== Nup358 E3 SUMO-protein ligase RanBP2, Drosophila melanogaster ==

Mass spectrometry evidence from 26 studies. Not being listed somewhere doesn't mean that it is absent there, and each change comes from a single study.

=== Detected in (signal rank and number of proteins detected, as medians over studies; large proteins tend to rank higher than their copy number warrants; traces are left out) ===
- S2R+ cells — no. 64 of 4200 (1 study)
- preblastoderm embryo extract — no. 160 of 2500 (1 study)
- embryo — no. 180 of 1600 (1 study)
- testis — no. 540 of 5700 (1 study)
- S2 cells — no. 350 of 1400 (1 study)
- S2 cells (Drosophila melanogaster with Cricket paralysis virus) — no. 360 of 1400 (1 study)
- head — no. 840 of 4600 (4 studies, 230 to 1900)
- larva — no. 1200 of 5100 (2 studies, 1100 to 1300)
- trachea — no. 470 of 700 (1 study)
- prepupa — no. 1500 of 6900 (1 study)
- male accessory gland — no. 750 of 1500 (1 study)
- midgut — no. 860 of 1900 (2 studies, 740 to 970)
- whole body — no. 1500 of 4900 (2 studies, 610 to 2400)
- flight muscle — no. 1500 of 2200 (1 study)

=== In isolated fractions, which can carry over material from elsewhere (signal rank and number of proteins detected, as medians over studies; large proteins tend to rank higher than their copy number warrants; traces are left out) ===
- embryo, nuclear matrix — no. 19 of 1300 (1 study)
- embryo, nucleus — no. 140 of 3600 (1 study)
- Kc167 cells, nucleus — no. 150 of 3600 (1 study)
- S2 cells, lipid droplets — no. 200 of 4100 (1 study)
- L2-4 cells, chromatin — no. 380 of 3400 (1 study)
- L2-4 cells, final pellet — no. 430 of 3300 (1 study)
- L2-4 cells, soluble nuclear extract — no. 600 of 3800 (1 study)
- L2-4 cells, cytoplasm — no. 990 of 3300 (1 study)

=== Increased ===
- P. entomophila infection (16 h) vs uninfected — dissected guts of adult male Drosophila melanogaster — 1.5× (n=5)
- P. entomophila infection (16 h) vs uninfected — dissected guts of adult female Drosophila melanogaster — 1.8× (n=5)

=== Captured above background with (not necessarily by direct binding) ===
- FLAG-HA-dSetDB1 pull-down vs control pull-down — anti-FLAG pull-downs from nuclear extracts of Drosophila melanogaster early embryos — quantified only in dSetDB1 wild-type (n=3)
- catalytic-dead FLAG-HA-dSetDB1 pull-down vs control pull-down — anti-FLAG pull-downs from nuclear extracts of Drosophila melanogaster early embryos — quantified only in dSetDB1 catalytic dead (n=3)
- Golgi Mgat2-TurboID vs lacZ without TurboID — NeutrAvidin pull-downs of biotinylated proteins from fat body of Drosophila melanogaster larvae 6 h after wing imaginal disc ablation — 2.2× (n=3)
- cytosolic V5-TurboID vs lacZ without TurboID — NeutrAvidin pull-downs of biotinylated proteins from fat body of Drosophila melanogaster larvae 6 h after wing imaginal disc ablation — 17× (n=3)
- cytosolic V5-TurboID vs lacZ without TurboID — NeutrAvidin pull-downs of biotinylated proteins from fat body of Drosophila melanogaster larvae 0 h after wing imaginal disc ablation — 5.8× (n=3)
- Golgi Mgat2-TurboID vs lacZ without TurboID — NeutrAvidin pull-downs of biotinylated proteins from fat body of non-ablated Drosophila melanogaster larvae, sampled at the 0 h time point — 3.7× (n=3)
- cytosolic V5-TurboID vs lacZ without TurboID — NeutrAvidin pull-downs of biotinylated proteins from fat body of non-ablated Drosophila melanogaster larvae, sampled at the 0 h time point — 40× (n=3)
- Nxf2-HA pull-down vs untagged control — anti-HA pull-downs from Drosophila melanogaster — 5.1× (n=2)
- TurboID-Cmb vs control lacking Cmb — streptavidin pull-downs of the detergent-insoluble fraction from Drosophila S2 cells — quantified only in TurboID-Cmb (n=3)